Protein content of extracellular vesicles from the highly metastatic human hepatocellular carcinoma line MHCCLM3 [1-246 of 1478]

MHCCLM3 is a highly metastatic human hepatocellular carcinoma line that was selected from the MHCC97 parental line for its capacity to metastasize to the lung in mice. Extracellular vesicles were purified from its culture medium by differential ultracentrifugation and analysed by label-free LC-MS/MS to look for vesicle cargo linked to metastasis.

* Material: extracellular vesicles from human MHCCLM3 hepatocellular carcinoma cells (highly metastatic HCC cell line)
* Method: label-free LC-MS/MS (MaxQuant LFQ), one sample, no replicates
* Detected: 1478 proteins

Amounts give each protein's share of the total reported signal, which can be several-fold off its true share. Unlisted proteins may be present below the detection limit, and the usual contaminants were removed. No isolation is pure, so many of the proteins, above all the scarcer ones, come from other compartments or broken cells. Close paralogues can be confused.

* GAPDH  9%, known location: cytoplasm and cytosol
* PKM  9%, known location: cytoplasm and nucleus
* UGDH  3.8%
* G6PD  3%, known location: cytoplasm and cytosol
* TKT  2.8%
* AKR1B10  2.4%, known location: lysosome and secreted
* FASN  2.4%, known location: cytoplasm and melanosome
* HSP90AA1  2.2%, known location: nucleus and cytoplasm
* PGK1  1.9%, known location: cytoplasm and cytosol
* ENO1  1.7%, known location: cytoplasm and cell membrane
* ACTB  1.7%, known location: cytoplasm and cytoskeleton
* LGALS3BP  1.5%, known location: secreted and extracellular space
* AKR1B1  1.5%, known location: cytoplasm
* FN1  1.3%
* HSPA1A/HSPA1B  1.3%, known location: cytoplasm and nucleus
* TUBB4B  1.2%, known location: cytoplasm and cytoskeleton
* MVP  1.2%, known location: cytoplasm and nucleus
* TUBA1B  1.2%, known location: cytoplasm and cytoskeleton
* EEF2  1.1%, known location: cytoplasm and nucleus
* HSPA8  1.1%, known location: cytoplasm and melanosome
* HSP90AB1  0.99%, known location: cytoplasm and melanosome
* TPI1  0.91%, known location: cytoplasm
* YWHAZ  0.8%, known location: cytoplasm and melanosome
* NAMPT  0.79%, known location: nucleus and cytoplasm
* CLTC  0.76%, known location: cytoplasmic vesicle membrane and membrane
* ALDH3A1  0.72%, known location: cytoplasm
* AKR1C1  0.72%, known location: cytoplasm and cytosol
* FLNA  0.67%, known location: cytoplasm and cell cortex
* EEF1A1  0.63%, known location: cytoplasm and nucleus
* P4HB  0.59%, known location: endoplasmic reticulum and melanosome
* UBA1  0.58%, known location: cytoplasm and mitochondrion
* RACK1  0.51%, known location: cell membrane and cytoplasm
* RAN  0.49%, known location: nucleus and cytoplasm
* PGAM1  0.49%
* HSP90B1  0.47%, known location: endoplasmic reticulum and sarcoplasmic reticulum lumen
* AHCY  0.46%, known location: cytoplasm and melanosome
* GPI  0.45%, known location: cytoplasm and secreted
* MYH9  0.45%, known location: cytoplasm and cytoskeleton
* Q59GM9 Alpha-1,4 glucan phosphorylase  0.44%
* CCT5  0.42%, known location: cytoplasm and cytoskeleton
* PTGR1  0.42%, known location: cytoplasm
* TLN1  0.41%, known location: cell projection and ruffle membrane
* RPSA  0.4%, known location: cell membrane and cytoplasm
* LDHA  0.39%, known location: cytoplasm
* PPIA  0.38%, known location: cytoplasm and secreted
* NDRG1  0.37%, known location: cytoplasm and cytosol
* MET  0.37%, known location: membrane and secreted
* HSPA4  0.37%, known location: cytoplasm
* VCP  0.37%, known location: cytoplasm and cytosol
* FLNB  0.34%, known location: cytoplasm and cell cortex
* CCT8  0.33%, known location: cytoplasm and cytoskeleton
* CCT2  0.3%, known location: cytoplasm
* CAP1  0.3%, known location: cell membrane
* EEF1G  0.29%
* CRYZ  0.29%, known location: cytoplasm
* CLIC1  0.28%, known location: nucleus and cytoplasm
* CCT6A  0.27%, known location: cytoplasm
* EIF6  0.27%, known location: cytoplasm and nucleus
* LDHB  0.27%, known location: cytoplasm and mitochondrion
* YWHAE  0.26%, known location: nucleus and cytoplasm
* ALDH1A1  0.26%, known location: cytoplasm and cytosol
* CCT3  0.26%, known location: cytoplasm
* PA2G4  0.26%, known location: cytoplasm and nucleus
* ACTR3  0.25%, known location: cytoplasm and cytoskeleton
* MDH2  0.24%, known location: mitochondrion
* DPYSL2  0.24%, known location: cytoplasm and cytosol
* TCP1  0.23%, known location: cytoplasm and cytosol
* ENO2  0.23%, known location: cytoplasm and cell membrane
* KYNU  0.23%, known location: cytoplasm and cytosol
* CLU  0.21%, known location: secreted and cytoplasm
* SDCBP  0.21%, known location: cell junction and focal adhesion
* CD9  0.21%, known location: cell membrane and membrane
* DYNC1H1  0.21%, known location: cytoplasm and cytoskeleton
* GARS1  0.21%, known location: cytoplasm and cell projection
* AKR1C3  0.2%, known location: cytoplasm
* PGD  0.2%, known location: cytoplasm
* CCT7  0.2%, known location: cytoplasm
* CCT4  0.19%, known location: cytoplasm and melanosome
* PLEC  0.19%, known location: cytoplasm and cytoskeleton
* DHX9  0.19%, known location: nucleus and nucleoplasm
* WDR1  0.19%, known location: cytoplasm and cytoskeleton
* PRDX1  0.19%, known location: cytoplasm and melanosome
* GDI1  0.18%, known location: cytoplasm and Golgi
* ACTR2  0.18%, known location: cytoplasm and cytoskeleton
* ACLY  0.18%, known location: cytoplasm and cytosol
* GANAB  0.17%, known location: endoplasmic reticulum and Golgi
* TUBB  0.17%, known location: cytoplasm and cytoskeleton
* S100A4  0.17%, known location: secreted and nucleus
* EPRS1  0.16%, known location: cytoplasm and cytosol
* CBR1  0.16%, known location: cytoplasm
* YWHAG  0.16%, known location: cytoplasm and cytosol
* POSTN  0.16%
* EEF1D  0.15%, known location: nucleus
* FKBP4  0.15%, known location: cytoplasm and cytosol
* TUBB3  0.15%, known location: cytoplasm and cytoskeleton
* NID1  0.15%, known location: secreted and extracellular space
* TARS1  0.14%, known location: cytoplasm
* CORO1C  0.14%, known location: cell membrane and cell projection
* PDCD6IP  0.14%, known location: cytoplasm and cytosol
* HSPA5  0.14%, known location: endoplasmic reticulum and melanosome
* HNRNPK  0.14%, known location: cytoplasm and nucleus
* ARF1  0.14%, known location: Golgi and synapse
* PLOD3  0.14%, known location: rough endoplasmic reticulum and endoplasmic reticulum
* PRMT1  0.14%, known location: nucleus and nucleoplasm
* CALR  0.14%, known location: endoplasmic reticulum and cytoplasm
* EIF2S3/EIF2S3B  0.14%, known location: cytoplasm and cytosol
* RPL10A  0.14%, known location: cytoplasm
* UCHL1  0.13%, known location: cytoplasm and endoplasmic reticulum
* RBBP4  0.13%, known location: nucleus and chromosome
* LGALS1  0.13%, known location: secreted and extracellular space
* MIF  0.13%, known location: secreted and cytoplasm
* MYL6  0.12%
* RAP1B/RAP1BL  0.12%, known location: cell membrane and cytoplasm
* EIF3L  0.12%, known location: cytoplasm
* PDIA3  0.12%, known location: endoplasmic reticulum and melanosome
* ACTC1/ACTA1  0.12%, known location: cytoplasm and cytoskeleton
* NARS1  0.12%, known location: cytoplasm
* KPNB1  0.12%, known location: cytoplasm and nucleus
* PPP1CB  0.12%, known location: cytoplasm and nucleus
* HNRNPL  0.11%, known location: nucleus and nucleoplasm
* ARPC2  0.11%, known location: cytoplasm and cytoskeleton
* EIF2S1  0.11%, known location: cytoplasm and stress granule
* GNB2  0.11%, known location: cytoplasm and perinuclear region
* VARS1  0.11%
* EIF3A  0.11%, known location: cytoplasm
* KRT8  0.11%, known location: cytoplasm and nucleus
* CSE1L  0.1%, known location: cytoplasm and nucleus
* ANXA2/ANXA2P2  0.1%, known location: secreted and extracellular space
* ALDH9A1  0.1%, known location: cytoplasm and cytosol
* HSPB1  0.1%, known location: cytoplasm and nucleus
* CFL1  0.1%, known location: nucleus and cytoplasm
* EEF1A2  0.1%, known location: endoplasmic reticulum
* STRAP  0.099%, known location: cytoplasm and nucleus
* EIF4A1  0.099%, known location: cytoplasm and perinuclear region
* IARS1  0.099%, known location: cytoplasm and cytosol
* GMPS  0.099%, known location: cytoplasm and cytosol
* PPP2R1A  0.098%, known location: cytoplasm and nucleus
* PGM1  0.096%, known location: cytoplasm
* XRCC5  0.096%, known location: nucleus and nucleolus
* PRPF19  0.095%, known location: nucleus and nucleoplasm
* BUB3  0.094%, known location: nucleus and chromosome
* GFPT1  0.094%
* PFN1  0.093%, known location: cytoplasm and cytoskeleton
* RPLP0  0.092%, known location: nucleus and cytoplasm
* RPS3  0.09%, known location: cytoplasm and nucleus
* SEPTIN11  0.09%, known location: cytoplasm and cytoskeleton
* GNB1  0.089%
* EIF3B  0.086%, known location: cytoplasm and stress granule
* AARS1  0.084%, known location: cytoplasm and nucleus
* SND1  0.084%, known location: cytoplasm and nucleus
* TES  0.083%, known location: cytoplasm and cell junction
* XPO1  0.082%, known location: cytoplasm and nucleus
* MAPK1  0.082%, known location: cytoplasm and cytoskeleton
* NMT1  0.081%, known location: cytoplasm and cytosol
* SRM  0.081%
* SFN  0.08%, known location: cytoplasm and nucleus
* RTCB  0.08%, known location: nucleus and cytoplasm
* EIF3C/EIF3CL  0.079%, known location: cytoplasm
* OLA1  0.079%, known location: cytoplasm and nucleus
* TFRC  0.079%, known location: cell membrane and melanosome
* ACO1  0.078%, known location: cytoplasm and cytosol
* RPS27A  0.077%, known location: cytoplasm and nucleus
* PSAT1  0.076%
* SEPT9  0.075%
* ACTL6A  0.075%, known location: nucleus
* DARS1  0.075%, known location: cytoplasm and cytosol
* A0A1W2PNV4 Actin-related protein 2/3 complex subunit 1A  0.074%
* RHOA  0.074%, known location: cell membrane and cytoplasm
* HSPH1  0.073%, known location: cytoplasm
* LGALS4  0.07%
* HUWE1  0.07%, known location: cytoplasm and nucleus
* NUTF2  0.07%, known location: cytoplasm and cytosol
* PAFAH1B1  0.07%, known location: cytoplasm and cytoskeleton
* BPNT1  0.07%
* SARS1  0.069%, known location: cytoplasm and nucleus
* IPO7  0.069%, known location: cytoplasm and nucleus
* ARPC4  0.069%, known location: cytoplasm and cytoskeleton
* XRCC6  0.069%, known location: nucleus and chromosome
* RCC2  0.069%, known location: nucleus and nucleolus
* NIBAN2  0.069%, known location: cytoplasm and cytosol
* CDC42  0.068%, known location: cell membrane and cytoplasm
* PARP4  0.068%, known location: cytoplasm and nucleus
* RAC1  0.067%, known location: cell membrane and melanosome
* DDX39B  0.066%, known location: nucleus and cytoplasm
* ESD  0.065%, known location: cytoplasm and cytoplasmic vesicle
* EML4  0.065%, known location: cytoplasm and cytoskeleton
* YWHAB  0.065%, known location: cytoplasm and melanosome
* NIT2  0.065%, known location: cytoplasm
* SF3B3  0.065%, known location: nucleus
* ATP1A1  0.064%, known location: cell membrane and basolateral cell membrane
* AKR1A1  0.063%, known location: cytoplasm and cytosol
* PEPD  0.063%
* H2BC12/H2BC12L  0.063%, known location: nucleus and chromosome
* CAND1  0.062%, known location: cytoplasm and nucleus
* RPL12  0.062%, known location: cytoplasm
* SEPTIN2  0.062%, known location: cytoplasm and cytoskeleton
* ADH5  0.062%, known location: cytoplasm
* USP14  0.062%, known location: cytoplasm and cell membrane
* ACTR1A  0.061%, known location: cytoplasm and cytoskeleton
* PPP2CA  0.06%, known location: cytoplasm and nucleus
* GRHPR  0.06%
* ATIC  0.057%, known location: cytoplasm and cytosol
* RARS1  0.057%, known location: cytoplasm and cytosol
* THOP1  0.055%, known location: cytoplasm
* DDX17  0.055%, known location: nucleus and nucleolus
* GBA1  0.054%, known location: lysosome
* ALDOA  0.054%, known location: cytoplasm and myofibril
* KARS1  0.053%, known location: cytoplasm and cytosol
* SNRNP200  0.052%, known location: nucleus
* B4DPV7 Cysteine--tRNA ligase, cytoplasmic  0.051%
* MEMO1  0.051%
* PYGL  0.051%, known location: cytoplasm and cytosol
* DNM1L  0.05%, known location: cytoplasm and cytosol
* RUVBL2  0.05%, known location: nucleus and nucleoplasm
* APEX1  0.05%, known location: nucleus and nucleolus
* HSPD1  0.05%, known location: mitochondrion
* RAB7A  0.05%, known location: cytoplasmic vesicle and phagosome membrane
* H4C1  0.05%, known location: nucleus and chromosome
* SLC3A2  0.05%, known location: apical cell membrane and cell membrane
* PRDX6  0.05%, known location: cytoplasm and lysosome
* VPS35  0.049%, known location: cytoplasm and membrane
* THBS4  0.049%, known location: endoplasmic reticulum and sarcoplasmic reticulum
* RPLP1  0.049%
* COPA  0.049%, known location: cytoplasm and Golgi
* PSMD13  0.049%
* YWHAQ  0.049%, known location: cytoplasm
* XPNPEP1  0.049%, known location: cytoplasm and cytosol
* AKR1D1  0.048%, known location: cytoplasm
* RUVBL1  0.048%, known location: nucleus and nucleoplasm
* S100A6  0.048%, known location: nucleus and cytoplasm
* RAB1A  0.048%, known location: Golgi and endoplasmic reticulum
* EIF3I  0.048%, known location: cytoplasm
* EIF4E  0.047%, known location: cytoplasm and p-body
* VAT1  0.047%, known location: cytoplasm and mitochondrion
* LRP1  0.047%, known location: cell membrane and membrane
* USP7  0.047%, known location: nucleus and cytoplasm
* CPOX  0.046%, known location: mitochondrion
* PSMD2  0.046%
* FARSB  0.045%, known location: cytoplasm
* S100A11  0.045%, known location: cytoplasm and nucleus
* B4E1R7 Calpain-2 catalytic subunit  0.045%
* SEPTIN7  0.045%, known location: cytoplasm and chromosome
* COPB2  0.044%, known location: cytoplasm and cytosol
* UBA3  0.044%
* EEF1B2  0.044%
* UBR4  0.044%, known location: cytoplasm and cytoskeleton

Metabolic enzymes of glycolysis (GAPDH, pyruvate kinase, PGK1, enolase, triosephosphate isomerase, LDHA) and of the pentose phosphate pathway (G6PD, transketolase) dominate the top of the list. AKR1B10, MET and the hypoxia-responsive NDRG1 are also among the more abundant proteins. Vesicle pellets can include co-sedimenting secreted proteins.